# Salmo salar rl15 – Ribosomal protein L15

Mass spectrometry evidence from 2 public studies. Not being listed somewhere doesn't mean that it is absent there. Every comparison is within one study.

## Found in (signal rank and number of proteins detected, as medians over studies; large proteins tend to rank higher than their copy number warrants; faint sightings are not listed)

• skin mucus; rank 380 of 860 (1 study)
• pituitary gland; rank 1900 of 9400 (1 study)
• telencephalon; rank 6300 of 9700 (1 study)